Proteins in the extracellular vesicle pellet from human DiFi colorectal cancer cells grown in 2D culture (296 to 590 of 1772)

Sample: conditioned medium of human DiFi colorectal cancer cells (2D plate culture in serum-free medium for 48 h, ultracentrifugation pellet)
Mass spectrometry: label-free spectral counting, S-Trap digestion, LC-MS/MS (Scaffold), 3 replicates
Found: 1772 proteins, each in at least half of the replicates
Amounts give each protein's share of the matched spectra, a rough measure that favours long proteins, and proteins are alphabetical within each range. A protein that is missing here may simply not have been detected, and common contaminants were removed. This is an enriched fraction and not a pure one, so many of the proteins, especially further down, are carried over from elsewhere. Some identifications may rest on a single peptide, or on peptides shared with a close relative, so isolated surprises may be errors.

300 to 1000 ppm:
Actin-like protein 6A (ACTL6A): usual location: nucleus; Beta-centractin (ACTR1B): usual location: cytoplasm and cytoskeleton; Aminoacylase-1 (ACY1): usual location: cytoplasm; Disintegrin and metalloproteinase domain-containing protein 17 (ADAM17): usual location: cell membrane; Disintegrin and metalloproteinase domain-containing protein 9 (ADAM9): usual location: cell membrane and secreted; Alcohol dehydrogenase class-3 (ADH5): usual location: cytoplasm; Adenosine kinase (ADK): usual location: nucleus and cytoplasm; Adenylosuccinate lyase (ADSL); Aminoacyl tRNA synthase complex-interacting multifunctional protein 2 (AIMP2): usual location: cytoplasm and cytosol; Aldo-keto reductase family 1 member C3 (AKR1C3): usual location: cytoplasm.
Aldehyde dehydrogenase X, mitochondrial (ALDH1B1): usual location: mitochondrion; Fructose-bisphosphate aldolase A (ALDOA): usual location: cytoplasm and myofibril; Annexin A11 (ANXA11): usual location: cytoplasm and melanosome; Annexin A3 (ANXA3); Annexin A4 (ANXA4): usual location: zymogen granule membrane; AP-2 complex subunit alpha-2 (AP2A2): usual location: cell membrane and membrane; AP-2 complex subunit mu (AP2M1): usual location: cell membrane and membrane; Acylamino-acid-releasing enzyme (APEH): usual location: cytoplasm; Adenine phosphoribosyltransferase (APRT): usual location: cytoplasm; RNA helicase aquarius (AQR): usual location: nucleus and nucleoplasm.
ADP-ribosylation factor 3 (ARF3): usual location: Golgi and cytoplasm; ADP-ribosylation factor 4 (ARF4): usual location: Golgi and membrane; ADP-ribosylation factor 5 (ARF5): usual location: Golgi and cytoplasm; Rho guanine nucleotide exchange factor 1 (ARHGEF1): usual location: cytoplasm and membrane; Beta-arrestin-1 (ARRB1): usual location: cytoplasm and nucleus; Sodium/potassium-transporting ATPase subunit beta-1 (ATP1B1): usual location: cell membrane and apical cell membrane; BRO1 domain-containing protein BROX (BROX): usual location: nucleus; Basigin (BSG): usual location: melanosome and cell membrane; Mitotic checkpoint protein BUB3 (BUB3): usual location: nucleus and chromosome; Carbonyl reductase [NADPH] 1 (CBR1): usual location: cytoplasm.
CD44 antigen (CD44): usual location: cell membrane and cell projection; CD82 antigen (CD82): usual location: cell membrane and cytoplasmic vesicle; Cell division control protein 42 homolog (CDC42): usual location: cell membrane and cytoplasm; CUB domain-containing protein 1 (CDCP1): usual location: cell membrane and secreted; Cyclin-dependent kinase 1 (CDK1): usual location: nucleus and cytoplasm; Cell adhesion molecule CEACAM5 (CEACAM5): usual location: cell membrane and apical cell membrane; Cell surface hyaluronidase CEMIP2 (CEMIP2): usual location: cell membrane; Claudin-1 (CLDN1): usual location: cell junction and tight junction; Claudin-3 (CLDN3): usual location: cell junction and tight junction; Claudin-7 (CLDN7): usual location: cell membrane and basolateral cell membrane.
N-acylneuraminate cytidylyltransferase (CMAS): usual location: nucleus; CCR4-NOT transcription complex subunit 1 (CNOT1): usual location: cytoplasm and p-body; 2',3'-cyclic-nucleotide 3'-phosphodiesterase (CNP): usual location: membrane and melanosome; Cochlin (COCH): usual location: secreted and extracellular space; Catechol O-methyltransferase (COMT): usual location: cytoplasm and cell membrane; Coatomer subunit gamma-2 (COPG2): usual location: cytoplasm and cytosol; Coronin-1B (CORO1B): usual location: cytoplasm and cytoskeleton; Copine-1 (CPNE1): usual location: nucleus and cytoplasm; Citrate synthase, mitochondrial (CS): usual location: mitochondrion; C-terminal-binding protein 2 (CTBP2): usual location: nucleus and synapse.
CTP synthase 1 (CTPS1): usual location: cytoplasm and cytosol; CTP synthase 2 (CTPS2); Dipeptidyl peptidase 1 (CTSC): usual location: lysosome; DNA damage-binding protein 1 (DDB1): usual location: cytoplasm and nucleus; ATP-dependent RNA helicase DDX1 (DDX1): usual location: nucleus and cytoplasm; Spliceosome RNA helicase DDX39B (DDX39B): usual location: nucleus and cytoplasm; ATP-dependent RNA helicase DDX3X (DDX3X): usual location: cell membrane and nucleus; Probable ATP-dependent RNA helicase DDX6 (DDX6): usual location: cytoplasm and p-body; Deoxyribose-phosphate aldolase (DERA): usual location: cytoplasm and cytoplasmic granule; H/ACA ribonucleoprotein complex subunit DKC1 (DKC1): usual location: nucleus and nucleolus.
DnaJ homolog subfamily A member 1 (DNAJA1): usual location: membrane and cytoplasm; DnaJ homolog subfamily A member 2 (DNAJA2): usual location: membrane; Dynamin-2 (DNM2): usual location: cytoplasm and cytoskeleton; Dihydropyrimidinase-related protein 2 (DPYSL2): usual location: cytoplasm and cytosol; Desmoglein-2 (DSG2): usual location: cell membrane and cell junction; Desmoplakin (DSP): usual location: cell junction and desmosome; Cytoplasmic dynein 1 intermediate chain 2 (DYNC1I2): usual location: cytoplasm and cytoskeleton; Elongation factor 1-delta (EEF1D): usual location: nucleus; Ephrin-B2 (EFNB2): usual location: cell membrane and cell junction; EH domain-containing protein 1 (EHD1): usual location: recycling endosome membrane and early endosome membrane.
EH domain-containing protein 4 (EHD4): usual location: early endosome membrane and recycling endosome membrane; Eukaryotic translation initiation factor 2 subunit 1 (EIF2S1): usual location: cytoplasm and stress granule; Eukaryotic translation initiation factor 3 subunit D (EIF3D): usual location: cytoplasm; Eukaryotic translation initiation factor 3 subunit F (EIF3F): usual location: cytoplasm; Eukaryotic translation initiation factor 3 subunit H (EIF3H): usual location: cytoplasm; Eukaryotic translation initiation factor 3 subunit I (EIF3I): usual location: cytoplasm; Eukaryotic translation initiation factor 3 subunit M (EIF3M): usual location: cytoplasm; Eukaryotic initiation factor 4A-II (EIF4A2); Eukaryotic translation initiation factor 6 (EIF6): usual location: cytoplasm and nucleus; Cytosolic endo-beta-N-acetylglucosaminidase (ENGASE): usual location: cytoplasm and cytosol.
Band 4.1-like protein 1 (EPB41L1): usual location: cytoplasm and cytoskeleton; Band 4.1-like protein 2 (EPB41L2): usual location: cytoplasm and cytoskeleton; Ephrin type-B receptor 1 (EPHB1): usual location: cell membrane and early endosome membrane; Ephrin type-B receptor 3 (EPHB3): usual location: cell membrane and cell projection; Ephrin type-B receptor 4 (EPHB4): usual location: cell membrane; S-formylglutathione hydrolase (ESD): usual location: cytoplasm and cytoplasmic vesicle; Persulfide dioxygenase ETHE1, mitochondrial (ETHE1): usual location: cytoplasm and nucleus; Ezrin (EZR): usual location: apical cell membrane and cell projection; Fatty acid-binding protein, liver (FABP1): usual location: cytoplasm; Phenylalanine--tRNA ligase beta subunit (FARSB): usual location: cytoplasm.
rRNA 2'-O-methyltransferase fibrillarin (FBL): usual location: nucleus and nucleolus; Protein flightless-1 homolog (FLII): usual location: nucleus and cytoplasm; Glucose-6-phosphate 1-dehydrogenase (G6PD): usual location: cytoplasm and cytosol; UDP-glucose 4-epimerase (GALE); Lysosomal acid glucosylceramidase (GBA1): usual location: lysosome; Rab GDP dissociation inhibitor beta (GDI2): usual location: cytoplasm and membrane; GDP-L-fucose synthase (GFUS); Alpha-galactosidase A (GLA): usual location: lysosome; Beta-galactosidase (GLB1): usual location: lysosome and cytoplasm; Guanine nucleotide-binding protein G(i) subunit alpha-3 (GNAI3): usual location: cytoplasm and cell membrane.
Guanine nucleotide-binding protein G(I)/G(S)/G(T) subunit beta-1 (GNB1); Bifunctional UDP-N-acetylglucosamine 2-epimerase/N-acetylmannosamine kinase (GNE): usual location: cytoplasm and cytosol; Glucose-6-phosphate isomerase (GPI): usual location: cytoplasm and secreted; Glutathione peroxidase 2 (GPX2): usual location: cytoplasm and cytosol; Glutamate-rich WD repeat-containing protein 1 (GRWD1): usual location: nucleus and nucleolus; Glycogen [starch] synthase, muscle (GYS1); Histone H1.4 (H1-4): usual location: nucleus and chromosome; Histone H2A type 1 (H2AC11): usual location: nucleus and chromosome; Histone H2A type 1-C (H2AC6): usual location: nucleus and chromosome; Histone H3.3 (H3-3A): usual location: nucleus and chromosome.
Hydroxyacyl-coenzyme A dehydrogenase, mitochondrial (HADH): usual location: mitochondrion; Histone deacetylase 1 (HDAC1): usual location: nucleus; Hephaestin (HEPH): usual location: basolateral cell membrane; Hexokinase-2 (HK2): usual location: mitochondrion and cytoplasm; HLA class I histocompatibility antigen, A alpha chain (HLA-A): usual location: cell membrane and endoplasmic reticulum; Heterogeneous nuclear ribonucleoprotein D0 (HNRNPD): usual location: nucleus and cytoplasm; Heterogeneous nuclear ribonucleoprotein F (HNRNPF): usual location: nucleus and nucleoplasm; Heterogeneous nuclear ribonucleoprotein K (HNRNPK): usual location: cytoplasm and nucleus; Heterogeneous nuclear ribonucleoprotein U-like protein 1 (HNRNPUL1): usual location: nucleus; Heat shock 70 kDa protein 4 (HSPA4): usual location: cytoplasm.
Endoplasmic reticulum chaperone BiP (HSPA5): usual location: endoplasmic reticulum and melanosome; 60 kDa heat shock protein, mitochondrial (HSPD1): usual location: mitochondrion; E3 ubiquitin-protein ligase HUWE1 (HUWE1): usual location: cytoplasm and nucleus; Hypoxia up-regulated protein 1 (HYOU1): usual location: endoplasmic reticulum; Isocitrate dehydrogenase [NADP] cytoplasmic (IDH1): usual location: cytoplasm and cytosol; IST1 homolog (IST1): usual location: cytoplasmic vesicle and cytoplasm; Integrin alpha-3 (ITGA3): usual location: cell membrane and cell projection; Lysine--tRNA ligase (KARS1): usual location: cytoplasm and cytosol; Keratin, type I cytoskeletal 18 (KRT18): usual location: nucleus and cytoplasm; Keratin, type I cytoskeletal 19 (KRT19).
L-lactate dehydrogenase A chain (LDHA): usual location: cytoplasm; L-lactate dehydrogenase B chain (LDHB): usual location: cytoplasm and mitochondrion; Beta-1,3-N-acetylglucosaminyltransferase lunatic fringe (LFNG): usual location: Golgi; Galectin-3 (LGALS3): usual location: cytoplasm and nucleus; Endothelial lipase (LIPG): usual location: secreted; Low-density lipoprotein receptor-related protein 5 (LRP5): usual location: membrane and endoplasmic reticulum; Lipolysis-stimulated lipoprotein receptor (LSR): usual location: cell membrane and cell junction; Tyrosine-protein kinase Lyn (LYN): usual location: cell membrane and nucleus; Metastasis-associated in colon cancer protein 1 (MACC1): usual location: cytoplasm and nucleus; Core histone macro-H2A.1 (MACROH2A1): usual location: nucleus and chromosome.
Mitogen-activated protein kinase 3 (MAPK3): usual location: cytoplasm and nucleus; Protein MEMO1 (MEMO1); Lactadherin (MFGE8): usual location: membrane and secreted; Misshapen-like kinase 1 (MINK1): usual location: cytoplasm and postsynaptic density; DNA mismatch repair protein Msh2 (MSH2): usual location: nucleus and chromosome; Metastasis-associated protein MTA2 (MTA2): usual location: nucleus; Exosome RNA helicase MTR4 (MTREX): usual location: nucleus and nucleoplasm; Multivesicular body subunit 12B (MVB12B): usual location: endosome and late endosome membrane; Myosin light polypeptide 6 (MYL6); Unconventional myosin-Ic (MYO1C): usual location: cytoplasm and nucleus.
Unconventional myosin-Id (MYO1D): usual location: cytoplasm and perikaryon; Nicotinamide phosphoribosyltransferase (NAMPT): usual location: nucleus and cytoplasm; N-acetylneuraminate-9-phosphate synthase (NANS); RNA cytidine acetyltransferase (NAT10): usual location: nucleus and nucleolus; Neurobeachin-like protein 2 (NBEAL2): usual location: endoplasmic reticulum; Protein Niban 2 (NIBAN2): usual location: cytoplasm and cytosol; Glycylpeptide N-tetradecanoyltransferase 1 (NMT1): usual location: cytoplasm and cytosol; Non-POU domain-containing octamer-binding protein (NONO): usual location: nucleus and nucleolus; Nucleolar protein 58 (NOP58): usual location: nucleus and nucleolus; Nuclear pore complex protein Nup133 (NUP133): usual location: nucleus and nuclear pore complex.
Nuclear pore complex protein Nup160 (NUP160): usual location: nucleus and nuclear pore complex; Nuclear pore complex protein Nup85 (NUP85): usual location: nucleus and nuclear pore complex; Olfactomedin-4 (OLFM4): usual location: secreted and extracellular space; Proliferation-associated protein 2G4 (PA2G4): usual location: cytoplasm and nucleus; Bifunctional phosphoribosylaminoimidazole carboxylase/phosphoribosylaminoimidazole succinocarboxamide synthetase (PAICS); Bifunctional 3'-phosphoadenosine 5'-phosphosulfate synthase 1 (PAPSS1); Bifunctional 3'-phosphoadenosine 5'-phosphosulfate synthase 2 (PAPSS2); Proliferating cell nuclear antigen (PCNA): usual location: nucleus; Ethanolamine-phosphate cytidylyltransferase (PCYT2); Profilin-1 (PFN1): usual location: cytoplasm and cytoskeleton.
6-phosphogluconate dehydrogenase, decarboxylating (PGD): usual location: cytoplasm; Glucose 1,6-bisphosphate synthase (PGM2L1): usual location: cytoplasm and cytosol; Plakophilin-3 (PKP3): usual location: nucleus and cell junction; Urokinase plasminogen activator surface receptor (PLAUR): usual location: cell membrane and cell projection; Xaa-Arg dipeptidase (PM20D2); DNA-directed RNA polymerase II subunit RPB1 (POLR2A): usual location: nucleus and cytoplasm; Inorganic pyrophosphatase (PPA1): usual location: cytoplasm; Peptidyl-prolyl cis-trans isomerase A (PPIA): usual location: cytoplasm and secreted; Serine/threonine-protein phosphatase 2A 55 kDa regulatory subunit B alpha isoform (PPP2R2A); Peroxiredoxin-1 (PRDX1): usual location: cytoplasm and melanosome.
Peroxiredoxin-2 (PRDX2): usual location: cytoplasm; Peroxiredoxin-5, mitochondrial (PRDX5): usual location: mitochondrion and cytoplasm; cAMP-dependent protein kinase type II-alpha regulatory subunit (PRKAR2A): usual location: cytoplasm and cell membrane; Pre-mRNA-processing factor 19 (PRPF19): usual location: nucleus and nucleoplasm; U4/U6 small nuclear ribonucleoprotein Prp4 (PRPF4): usual location: nucleus; Ribose-phosphate pyrophosphokinase 2 (PRPS2); Proteasome subunit alpha type-2 (PSMA2): usual location: cytoplasm and nucleus; Proteasome subunit alpha type-4 (PSMA4): usual location: cytoplasm and nucleus; Proteasome subunit alpha type-5 (PSMA5): usual location: cytoplasm and nucleus; Proteasome subunit alpha type-6 (PSMA6): usual location: cytoplasm and nucleus.
Proteasome subunit alpha type-7 (PSMA7): usual location: cytoplasm and nucleus; Proteasome subunit beta type-2 (PSMB2): usual location: cytoplasm and nucleus; Proteasome subunit beta type-3 (PSMB3): usual location: cytoplasm and nucleus; Proteasome subunit beta type-6 (PSMB6): usual location: cytoplasm and nucleus; Proteasome subunit beta type-7 (PSMB7): usual location: cytoplasm and nucleus; 26S proteasome non-ATPase regulatory subunit 11 (PSMD11): usual location: nucleus and cytoplasm; 26S proteasome non-ATPase regulatory subunit 14 (PSMD14); 26S proteasome non-ATPase regulatory subunit 5 (PSMD5); 26S proteasome non-ATPase regulatory subunit 7 (PSMD7); Proteasome activator complex subunit 3 (PSME3): usual location: nucleus and cytoplasm.
Proteasome activator complex subunit 4 (PSME4): usual location: cytoplasm and cytosol; Pyrroline-5-carboxylate reductase 3 (PYCR3): usual location: cytoplasm; Ras-related protein Rab-14 (RAB14): usual location: recycling endosome and early endosome membrane; Ras-related protein Rab-1A (RAB1A): usual location: Golgi and endoplasmic reticulum; Ras-related protein Rab-1B (RAB1B): usual location: cytoplasm and membrane; Ras-related protein Rab-35 (RAB35): usual location: cell membrane and membrane; Ras-related protein Rab-5C (RAB5C): usual location: cell membrane and early endosome membrane; Ras-related protein Rab-7a (RAB7A): usual location: cytoplasmic vesicle and phagosome membrane; Ras-related C3 botulinum toxin substrate 1 (RAC1): usual location: cell membrane and melanosome; Ras-related protein Rap-1A (RAP1A): usual location: cell membrane and cytoplasm.
Ras-related protein Rap-1b (RAP1B): usual location: cell membrane and cytoplasm; Ras-related protein Rap-2b (RAP2B): usual location: recycling endosome membrane; Ras-related protein Rap-2c (RAP2C): usual location: cytoplasm and recycling endosome membrane; Histone-binding protein RBBP4 (RBBP4): usual location: nucleus and chromosome; ATP-dependent DNA helicase Q1 (RECQL): usual location: nucleus; Rho-related GTP-binding protein RhoC (RHOC): usual location: cell membrane and cleavage furrow; E3 ubiquitin-protein ligase RNF213 (RNF213): usual location: cytoplasm and cytosol; Large ribosomal subunit protein uL16 (RPL10): usual location: cytoplasm; Large ribosomal subunit protein uL1 (RPL10A): usual location: cytoplasm; Large ribosomal subunit protein uL11 (RPL12): usual location: cytoplasm.
Large ribosomal subunit protein uL3 (RPL3): usual location: nucleus and nucleolus; Large ribosomal subunit protein uL18 (RPL5): usual location: cytoplasm and nucleus; Large ribosomal subunit protein eL6 (RPL6): usual location: cytoplasm and cytosol; Large ribosomal subunit protein uL30 (RPL7): usual location: cytoplasm; Large ribosomal subunit protein uL6 (RPL9): usual location: cytoplasm; Small ribosomal subunit protein uS17 (RPS11): usual location: cytoplasm and nucleus; Small ribosomal subunit protein uS11 (RPS14): usual location: cytoplasm and nucleus; Small ribosomal subunit protein uS8 (RPS15A): usual location: cytoplasm and nucleus; Small ribosomal subunit protein uS13 (RPS18): usual location: cytoplasm; Small ribosomal subunit protein uS7 (RPS5): usual location: cytoplasm and nucleus.
Ribosomal protein S6 kinase alpha-3 (RPS6KA3): usual location: nucleus and cytoplasm; Small ribosomal subunit protein eS7 (RPS7): usual location: cytoplasm and cytoskeleton; Small ribosomal subunit protein eS8 (RPS8): usual location: cytoplasm and membrane; Small ribosomal subunit protein uS4 (RPS9): usual location: cytoplasm and nucleus; Serine--tRNA ligase, cytoplasmic (SARS1): usual location: cytoplasm and nucleus; Syntenin-2 (SDCBP2): usual location: cytoplasm and nucleus; Septin-2 (SEPTIN2): usual location: cytoplasm and cytoskeleton; Septin-7 (SEPTIN7): usual location: cytoplasm and chromosome; Septin-9 (SEPTIN9): usual location: cytoplasm and cytoskeleton; Serine incorporator 5 (SERINC5): usual location: cell membrane and cytoplasm.
14-3-3 protein sigma (SFN): usual location: cytoplasm and nucleus; Splicing factor, proline- and glutamine-rich (SFPQ): usual location: nucleus and cytoplasm; SHC-transforming protein 1 (SHC1): usual location: cytoplasm and cell junction; Serine hydroxymethyltransferase, mitochondrial (SHMT2): usual location: mitochondrion and cytoplasm; Monocarboxylate transporter 1 (SLC16A1): usual location: cell membrane and basolateral cell membrane; Equilibrative nucleoside transporter 1 (SLC29A1): usual location: basolateral cell membrane and apical cell membrane; Solute carrier family 2, facilitated glucose transporter member 1 (SLC2A1): usual location: cell membrane and melanosome; Choline transporter-like protein 2 (SLC44A2): usual location: cell membrane and mitochondrion; Structural maintenance of chromosomes protein 1A (SMC1A): usual location: nucleus and chromosome; Structural maintenance of chromosomes protein 4 (SMC4): usual location: nucleus and cytoplasm.
Spermine synthase (SMS); U5 small nuclear ribonucleoprotein 40 kDa protein (SNRNP40): usual location: nucleus; Proto-oncogene tyrosine-protein kinase Src (SRC): usual location: cell membrane and mitochondrion; Sushi repeat-containing protein SRPX2 (SRPX2): usual location: secreted and cytoplasm; Serine/arginine-rich splicing factor 1 (SRSF1): usual location: cytoplasm and nucleus; Lupus La protein (SSB): usual location: nucleus; Stress-induced-phosphoprotein 1 (STIP1): usual location: cytoplasm and nucleus; Serine-threonine kinase receptor-associated protein (STRAP): usual location: cytoplasm and nucleus; Tyrosine-protein kinase SYK (SYK): usual location: cell membrane and cytoplasm; Transgelin-2 (TAGLN2).
THO complex subunit 5 (THOC5): usual location: nucleus and cytoplasm; Thimet oligopeptidase (THOP1): usual location: cytoplasm; Tubulointerstitial nephritis antigen-like (TINAGL1): usual location: secreted; Transketolase (TKT); Transmembrane 9 superfamily member 2 (TM9SF2): usual location: endosome membrane and Golgi; Transportin-1 (TNPO1): usual location: cytoplasm and nucleus; Transportin-3 (TNPO3): usual location: nucleus and cytoplasm; DNA topoisomerase 1 (TOP1): usual location: nucleus and nucleolus; DNA topoisomerase 2-beta (TOP2B): usual location: nucleus and nucleolus; Triosephosphate isomerase (TPI1): usual location: cytoplasm.
Transcription intermediary factor 1-beta (TRIM28): usual location: nucleus; tRNA (adenine(58)-N(1))-methyltransferase non-catalytic subunit TRM6 (TRMT6): usual location: nucleus; Transformation/transcription domain-associated protein (TRRAP): usual location: nucleus; Tumor susceptibility gene 101 protein (TSG101): usual location: cytoplasm and early endosome membrane; Tsukushi (TSKU): usual location: secreted; Tetraspanin-14 (TSPAN14): usual location: cell membrane; Tetraspanin-6 (TSPAN6): usual location: membrane; Protein tweety homolog 3 (TTYH3): usual location: cell membrane; Tubulin gamma-1 chain (TUBG1): usual location: cytoplasm and cytoskeleton; SUMO-activating enzyme subunit 2 (UBA2): usual location: cytoplasm and nucleus.
Ubiquitin-like modifier-activating enzyme 6 (UBA6); Ubiquitin carboxyl-terminal hydrolase 14 (USP14): usual location: cytoplasm and cell membrane; Ubiquitin carboxyl-terminal hydrolase 5 (USP5): usual location: cytoplasm and stress granule; Guanine nucleotide exchange factor VAV3 (VAV3); Vacuolar protein sorting-associated protein 28 homolog (VPS28): usual location: cell membrane and late endosome membrane; Vacuolar protein sorting-associated protein 37B (VPS37B): usual location: late endosome membrane; Vacuolar protein sorting-associated protein 4B (VPS4B): usual location: late endosome membrane; Exportin-4 (XPO4): usual location: cytoplasm and nucleus; Exportin-5 (XPO5): usual location: nucleus and cytoplasm; Exportin-T (XPOT): usual location: nucleus and cytoplasm.
Tyrosine-protein kinase Yes (YES1): usual location: cell membrane and cytoplasm; 14-3-3 protein epsilon (YWHAE): usual location: nucleus and cytoplasm; 14-3-3 protein gamma (YWHAG): usual location: cytoplasm and cytosol; 14-3-3 protein eta (YWHAH); 14-3-3 protein zeta/delta (YWHAZ): usual location: cytoplasm and melanosome.